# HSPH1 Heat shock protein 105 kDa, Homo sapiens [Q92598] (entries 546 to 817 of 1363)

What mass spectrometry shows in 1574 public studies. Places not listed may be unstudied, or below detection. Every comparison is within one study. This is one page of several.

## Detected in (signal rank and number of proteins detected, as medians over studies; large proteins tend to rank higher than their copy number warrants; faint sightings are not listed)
  H4 neuroglioma cells	no. 580 of 3500 (1 study)
  NCI-H2030 cells	no. 740 of 5600 (2 studies, 730 to 740)
  lung airway cells	no. 380 of 1500 (1 study)
  pancreatic tumor epithelium	no. 560 of 3200 (1 study)
  HCC1937 cells	no. 630 of 4100 (1 study)
  HSMM-C3 cells	no. 640 of 4100 (1 study)
  DU145 cells	no. 790 of 6200 (2 studies, 560 to 1000)
  U-87 MG cells	no. 730 of 5200 (4 studies, 320 to 1700)
  neuroepithelial stem cells	no. 580 of 3200 (1 study)
  skin fibroblasts	no. 640 of 3900 (8 studies, middle half 480 to 870)
  double-positive cells	no. 770 of 5800 (1 study)
  HD-MB03 cells	no. 670 of 4300 (2 studies, 630 to 720)
  coronary artery smooth muscle cells	no. 610 of 3600 (2 studies, 610 to 620)
  SU-DIPGXIII cells	no. 520 of 2600 (1 study)
  ovarian carcinoma	no. 680 of 4400 (1 study)
  OV231 cells	no. 870 of 7200 (1 study)
  OMM2.5 cells	no. 600 of 3400 (1 study)
  pericytes	no. 830 of 6500 (1 study)
  Huh7 xenograft tumor (Homo sapiens with Mus musculus)	no. 690 of 4400 (1 study)
  adipose-derived stem cells	no. 580 of 3100 (1 study)
  DKFZ-BT66 cells	no. 790 of 5700 (1 study)
  medulloblastoma	no. 920 of 7700 (2 studies, 520 to 1300)
  pericytes (Homo sapiens with Severe acute respiratory syndrome coronavirus 2)	no. 840 of 6500 (1 study)
  H1944 cells	no. 540 of 2700 (1 study)
  glioblastoma tumor	no. 590 of 3100 (1 study)
  22Rv1 cells	no. 750 of 5100 (9 studies, middle half 500 to 990)
  bone marrow leukemic blasts	no. 490 of 2200 (1 study)
  RERF-LC-KJ cells	no. 610 of 3300 (1 study)
  prostate tumor orthograft (Homo sapiens with Mus musculus)	no. 580 of 3000 (1 study)
  NCI-H292 cells	no. 480 of 2000 (1 study)
  macrophages	no. 640 of 3600 (2 studies, 630 to 660)
  peripheral blood mononuclear cells	no. 830 of 5900 (5 studies, 530 to 1800)
  brain endothelial cells	no. 1000 of 8500 (1 study)
  myospheres	no. 540 of 2500 (1 study)
  cerebellar cortex	no. 420 of 1500 (1 study)
  iPSC-derived midbrain dopaminergic neurons	no. 900 of 6800 (2 studies, 460 to 1300)
  bone marrow mesenchymal stem cells	no. 700 of 4000 (3 studies, 260 to 1100)
  colon organoids	no. 640 of 3300 (3 studies, 350 to 900)
  glioblastoma	no. 640 of 3400 (8 studies, middle half 450 to 920)
  brainstem	no. 700 of 4000 (1 study)
  coronary artery endothelial cells	no. 700 of 3900 (4 studies, 110 to 1100)
  iPSC-derived microglia	no. 770 of 4800 (4 studies, 180 to 1500)
  iPSC-derived macrophages	no. 750 of 4500 (4 studies, 660 to 1300)
  BEAS-2B cells	no. 560 of 2500 (3 studies, 410 to 650)
  frontal lobe	no. 610 of 3000 (1 study)
  neurons	no. 850 of 5800 (1 study)
  bile duct	no. 760 of 4600 (1 study)
  leukemic stem/progenitor cells	no. 1000 of 7800 (1 study)
  RCC4 cells	no. 910 of 6300 (1 study)
  IGROV1 cells	no. 820 of 5200 (1 study)
  bone marrow stromal cells	no. 610 of 2800 (2 studies, 360 to 860)
  HFF-1 cells (Homo sapiens with Monkeypox virus)	no. 640 of 3000 (1 study)
  peripheral blood leukemia cells	no. 870 of 5600 (3 studies, 830 to 900)
  low-density neutrophils	no. 660 of 3200 (1 study)
  memory T cells	no. 870 of 5500 (1 study)
  oral squamous cell carcinoma	no. 790 of 4600 (1 study)
  kidney endothelial cells	no. 1100 of 8500 (1 study)
  olfactory bulb	no. 650 of 3000 (2 studies, 360 to 940)
  SNU-475 cells	no. 380 of 1000 (1 study)
  monocyte-derived macrophages	no. 740 of 3900 (10 studies, middle half 370 to 1100)
  endometrial stromal cells	no. 420 of 1300 (1 study)
  aortic smooth muscle cells	no. 860 of 5300 (1 study)
  peripheral blood AML blasts	no. 890 of 5500 (1 study)
  endometrial organoids	no. 390 of 1100 (1 study)
  synovial fibroblasts	no. 930 of 6000 (1 study)
  myoblasts	no. 620 of 2700 (2 studies, 470 to 770)
  pancreatic tumor	no. 860 of 5100 (4 studies, 720 to 1000)
  lung endothelial cells	no. 1100 of 8500 (1 study)
  limbal epithelial stem cells	no. 770 of 4100 (1 study)
  AML cells	no. 920 of 5800 (4 studies, 43 to 1800)
  liver endothelial cells	no. 1100 of 8400 (1 study)
  urinary bladder	no. 670 of 3100 (2 studies, 480 to 850)
  lung tumor	no. 830 of 4700 (5 studies, 320 to 2900)
  nasal secretions	no. 450 of 1400 (1 study)
  LGG275 astrocytoma cells	no. 880 of 5300 (1 study)
  kidney tubulointerstitium	no. 1000 of 6800 (1 study)
  CD4+CCR6+ T cells	no. 870 of 5000 (1 study)
  HEK293T cells (Homo sapiens with Human immunodeficiency virus 1)	no. 370 of 880 (1 study)
  epidermal keratinocytes	no. 670 of 2900 (3 studies, 400 to 2100)
  maternal-fetal contact region	no. 430 of 1200 (1 study)
  AML blasts	no. 950 of 5800 (2 studies, 840 to 1100)
  Huh7 cells (Homo sapiens with Dengue virus)	no. 540 of 1800 (1 study)
  OPM-2 cells	no. 1100 of 8100 (1 study)
  hCMEC/D3 cells	no. 940 of 5500 (2 studies, 350 to 1500)
  MDA-MB-415 cells	no. 820 of 4000 (1 study)
  prostate cancer organoids	no. 1100 of 7100 (1 study)
  HCC38 cells	no. 400 of 960 (1 study)
  pancreatic stroma	no. 960 of 5300 (1 study)
  brain organoids (Homo sapiens with Oropouche virus)	no. 950 of 5200 (1 study)
  blood outgrowth endothelial cells	no. 1200 of 8300 (1 study)
  cardiac endothelial cells	no. 1200 of 8400 (1 study)
  CD8+ T cells	no. 650 of 2400 (4 studies, 330 to 1400)
  imBMEP-A cells	no. 800 of 3500 (1 study)
  cartilage chondrocytes	no. 750 of 3100 (1 study)
  cerebellum	no. 820 of 3700 (5 studies, 500 to 1400)
  OMM2.3 cells	no. 780 of 3300 (1 study)
  intermediate monocytes	no. 870 of 4100 (1 study)
  menstrual blood-derived mesenchymal stem cells	no. 490 of 1300 (1 study)
  bone marrow mesenchymal progenitor cells	no. 810 of 3500 (1 study)
  iPSC-derived neural stem cells (Homo sapiens with Dengue virus)	no. 530 of 1500 (1 study)
  skin organoid epidermis	no. 1200 of 7100 (1 study)
  bronchoalveolar lavage fluid	no. 590 of 1800 (5 studies, 340 to 740)
  myoblasts (Homo sapiens with Zika virus)	no. 790 of 3300 (1 study)
  OVSAHO cells	no. 970 of 5000 (1 study)
  ovarian clear cell carcinoma cells	no. 1100 of 6100 (1 study)
  dermal fibroblasts	no. 1000 of 5300 (10 studies, middle half 650 to 1100)
  pancreatic ductal adenocarcinoma xenograft (Homo sapiens with Mus musculus)	no. 740 of 2800 (1 study)
  N/TERT-1 keratinocytes	no. 1200 of 6900 (1 study)
  H1975 cells	no. 780 of 3000 (1 study)
  SK-HEP-1 cells	no. 860 of 3600 (1 study)
  HEK293T cells (Homo sapiens with Human immunodeficiency virus 2)	no. 410 of 820 (1 study)
  endometrium	no. 900 of 4000 (1 study)
  teratoma	no. 840 of 3400 (1 study)
  differentiated SH-SY5Y cells	no. 520 of 1300 (1 study)
  breast	no. 1100 of 5900 (3 studies, 710 to 2400)
  ascending colon	no. 690 of 2300 (1 study)
  brown adipocytes	no. 810 of 3100 (1 study)
  LN-18 cells	no. 690 of 2300 (1 study)
  breast tumor	no. 880 of 3700 (8 studies, middle half 710 to 1100)
  iPSC-derived neural stem cells (Homo sapiens with Zika virus)	no. 570 of 1500 (1 study)
  HFF cells infected with parasites (Toxoplasma gondii with Homo sapiens)	no. 930 of 4000 (1 study)
  HMC3 cells	no. 1300 of 8100 (2 studies, 490 to 2200)
  skeletal muscle myotubes	no. 860 of 3400 (2 studies, 290 to 1400)
  iPSC-derived neural stem cells	no. 570 of 1500 (1 study)
  CD34+ bone marrow cells	no. 950 of 4100 (1 study)
  medulloblastoma tumor	no. 1400 of 8300 (1 study)
  glioblastoma stem cells	no. 810 of 2900 (2 studies, 460 to 1200)
  bone marrow reticulocytes	no. 620 of 1700 (1 study)
  primary hepatocytes	no. 1100 of 5400 (2 studies)
  anus	no. 770 of 2600 (1 study)
  SCC-25 cells	no. 870 of 3300 (1 study)
  epidermis of skin equivalent	no. 930 of 3700 (1 study)
  mobilized peripheral blood CD34+ cells	no. 1400 of 8300 (1 study)
  B cells	no. 1100 of 4900 (2 studies, 450 to 1700)
  jejunal enteroids	no. 1300 of 6700 (1 study)
  intestinal organoid monolayers (Homo sapiens with microbial community)	no. 1200 of 6300 (1 study)
  conventional CD4+ T cells	no. 860 of 3000 (1 study)
  patient-derived glioblastoma cells	no. 1000 of 4100 (1 study)
  prostate tumor xenograft	no. 610 of 1500 (1 study)
  bone marrow mesenchymal stromal cells	no. 1100 of 4800 (2 studies, 840 to 1400)
  epithelial cells	no. 840 of 2900 (1 study)
  endothelial colony forming cells	no. 1500 of 8300 (1 study)
  bronchoalveolar lavage fluid (Homo sapiens with Severe acute respiratory syndrome coronavirus 2)	no. 430 of 720 (1 study)
  paraganglioma	no. 940 of 3500 (1 study)
  cardiac fibroblasts	no. 910 of 3200 (2 studies, 790 to 1000)
  synovial membrane	no. 1400 of 7000 (1 study)
  CD3+ T cells	no. 910 of 3100 (1 study)
  pancreatic β-like cell spheroids	no. 790 of 2400 (1 study)
  circulating osteoprogenitor cells	no. 880 of 2900 (1 study)
  regulatory T cells	no. 920 of 3100 (1 study)
  reticulocytes	no. 570 of 1200 (1 study)
  testicular peritubular cells	no. 840 of 2600 (2 studies, 680 to 1000)
  Purkinje cells	no. 970 of 3400 (1 study)
  embryo	no. 580 of 1200 (1 study)
  colon mucosa	no. 1000 of 3700 (4 studies, 920 to 1100)
  hepatic progenitor cells	no. 990 of 3400 (1 study)
  SGBS preadipocytes	no. 870 of 2600 (1 study)
  stem cell-derived cardiomyocyte aggregates	no. 1100 of 4000 (1 study)
  proximal tubular epithelial cells	no. 1400 of 6400 (1 study)
  chronic lymphocytic leukemia cells	no. 1100 of 3800 (3 studies, 690 to 1300)
  pelvis	no. 1300 of 5400 (1 study)
  tear fluid	no. 960 of 3100 (4 studies, 270 to 2000)
  right atrium	no. 1300 of 5200 (2 studies, 1000 to 1500)
  cardiac microtissue	no. 1000 of 3300 (1 study)
  H441 cells	no. 1500 of 7600 (3 studies, 1500 to 1700)
  esophagus	no. 920 of 2800 (6 studies, 230 to 1200)
  heart left ventricle	no. 1200 of 4300 (4 studies, 820 to 2000)
  adipose tissue mast cells	no. 960 of 3000 (1 study)
  oral squamous cell carcinoma tissue	no. 730 of 1700 (1 study)
  VCaP cells	no. 1400 of 6300 (2 studies, 870 to 1900)
  platelets	no. 1100 of 3500 (5 studies, 780 to 1800)
  high-grade glioma	no. 1100 of 3500 (2 studies, 900 to 1200)
  subplate	no. 520 of 830 (1 study)
  hepatocyte-like cells	no. 1000 of 3300 (1 study)
  ventricular zone	no. 920 of 2600 (1 study)
  lung adenocarcinoma cells	no. 1500 of 7100 (2 studies, 970 to 2100)
  colon goblet cells	no. 1500 of 6800 (1 study)
  vertebra	no. 1400 of 5700 (1 study)
  cultured adipocytes	no. 1400 of 6000 (1 study)
  astrocytes (Homo sapiens with Severe acute respiratory syndrome coronavirus 2)	no. 1400 of 5600 (1 study)
  spinal cord	no. 540 of 820 (1 study)
  CuFi-5 cells	no. 1100 of 3700 (1 study)
  umbilical cord blood	no. 880 of 2200 (1 study)
  striatum	no. 550 of 840 (1 study)
  skin mast cells	no. 1000 of 2900 (1 study)
  HFE145 cells	no. 940 of 2400 (1 study)
  blood platelets	no. 970 of 2600 (4 studies, 500 to 1100)
  medial ganglionic eminence	no. 530 of 760 (1 study)
  thoracic aorta	no. 1600 of 6800 (1 study)
  C3A cells	no. 1100 of 3400 (1 study)
  kidney cortex	no. 1100 of 3100 (3 studies, 510 to 1200)
  bone marrow	no. 1200 of 3800 (2 studies, 790 to 1600)
  articular chondrocytes	no. 1700 of 7200 (1 study)
  lung	no. 1200 of 3400 (9 studies, middle half 950 to 1500)
  soleus muscle	no. 1200 of 3600 (1 study)
  colon	no. 1300 of 4300 (8 studies, middle half 1000 to 1700)
  astrocytes (Homo sapiens with Human immunodeficiency virus 1 with Severe acute respiratory syndrome coronavirus 2)	no. 1500 of 5600 (1 study)
  epidermis	no. 880 of 1900 (3 studies, 580 to 1500)
  cerebellar white matter	no. 610 of 890 (1 study)
  proximal colon	no. 810 of 1600 (1 study)
  bone marrow plasma cells	no. 1500 of 4900 (2 studies, 580 to 2300)
  diffuse intrinsic pontine glioma cells	no. 1100 of 2600 (1 study)
  RH36 cells	no. 1400 of 4300 (1 study)
  colorectal adenoma	no. 1500 of 5200 (2 studies, 1000 to 2000)
  cytotrophoblast progenitor cells	no. 1100 of 2900 (1 study)
  KM12SM cells	no. 1700 of 6700 (1 study)
  CFPAC-1 cells	no. 980 of 2200 (2 studies, 870 to 1100)
  alveoli	no. 780 of 1400 (1 study)
  left atrium	no. 1500 of 5300 (1 study)
  distal colon	no. 830 of 1600 (1 study)
  exocrine pancreas	no. 1600 of 5800 (2 studies, 570 to 2600)
  iPSC-derived skeletal muscle cells	no. 720 of 1200 (1 study)
  sperm	no. 1100 of 2600 (9 studies, middle half 640 to 1200)
  iPSC-derived cardioids	no. 1500 of 4600 (1 study)
  gingival epithelial cells	no. 730 of 1100 (1 study)
  epithelium overlying fibroblastic foci	no. 1100 of 2500 (1 study)
  tonsil	no. 1300 of 3600 (2 studies, 940 to 1700)
  ileum	no. 1300 of 3500 (1 study)
  myotubes	no. 1100 of 2500 (3 studies, 480 to 1700)
  transplanted colon organoids	no. 1500 of 4700 (1 study)
  kidney organoids	no. 1400 of 3800 (2 studies, 1200 to 1600)
  pancreatic tumor stroma	no. 970 of 1900 (1 study)
  cortical plate	no. 1100 of 2600 (1 study)
  PEO1 cells	no. 1800 of 6300 (1 study)
  liver spheroids	no. 1700 of 5900 (1 study)
  thyroid gland	no. 1500 of 4100 (2 studies, 1200 to 1700)
  kidney	no. 1500 of 4200 (4 studies, 810 to 2100)
  HBLAK cells	no. 1100 of 2400 (1 study)
  liver microtissues	no. 830 of 1300 (1 study)
  uterine fluid	no. 1100 of 2400 (1 study)
  esophageal epithelium	no. 1200 of 2500 (1 study)
  cardiac organoids	no. 1700 of 5200 (2 studies)
  ReN-derived astrocytes	no. 1100 of 2300 (1 study)
  monocytes	no. 1300 of 2900 (4 studies, 510 to 1600)
  stem cell-derived islets	no. 1600 of 4700 (1 study)
  skull	no. 1700 of 5100 (1 study)
  skeletal muscle	no. 1300 of 3100 (8 studies, middle half 610 to 2100)
  adrenal gland	no. 1900 of 6300 (3 studies, 1000 to 2200)
  pelvis bone marrow	no. 1800 of 5500 (1 study)
  sonicate fluid	no. 1300 of 2700 (1 study)
  adipocytes	no. 1500 of 3700 (2 studies, 690 to 2200)
  nasal mucosa	no. 1500 of 4000 (1 study)
  monocytes (Homo sapiens with Zika virus)	no. 1300 of 2800 (1 study)
  MKN45 cells	no. 1200 of 2400 (1 study)
  carotid artery	no. 1100 of 2200 (1 study)
  lymph node	no. 1100 of 2000 (1 study)
  interventricular septum	no. 1800 of 5400 (1 study)
  blood serum	no. 900 of 1300 (1 study)
  pancreas	no. 1800 of 5400 (4 studies, 1000 to 2500)
  KM12C cells	no. 2000 of 6800 (1 study)
  meningioma	no. 1200 of 2100 (1 study)
  melanoma tumor	no. 1300 of 2700 (1 study)
  olfactory mucosa	no. 1500 of 3300 (1 study)
  appendix	no. 1100 of 2000 (1 study)
  spleen	no. 1400 of 3200 (1 study)
  semen	no. 1100 of 1800 (1 study)
  fibroblastic foci	no. 1300 of 2700 (1 study)
  induced hepatocytes	no. 2000 of 5900 (1 study)
  LS174T cells	no. 1800 of 4700 (2 studies, 610 to 2900)
  carotid atherosclerotic plaque	no. 1700 of 4400 (1 study)
  liver	no. 1800 of 4800 (18 studies, middle half 1300 to 2500)
  placenta	no. 1200 of 2100 (2 studies, 820 to 1500)
  prostate	no. 1300 of 2500 (3 studies, 350 to 2500)
  rectal cancer	no. 1600 of 4000 (1 study)
  sputum	no. 1300 of 2600 (1 study)
  colon submucosa/wall	no. 1400 of 3000 (1 study)
  hepatocyte spheroids	no. 1500 of 3200 (3 studies, 1500 to 1800)
  vertebra bone marrow	no. 2000 of 5400 (1 study)
  amnion	no. 1200 of 2100 (1 study)
  HepaRG cells	no. 1300 of 2300 (2 studies, 1100 to 1400)
  pheochromocytoma cells	no. 1600 of 3600 (1 study)
  CD8+ T cell clones	no. 1400 of 2800 (1 study)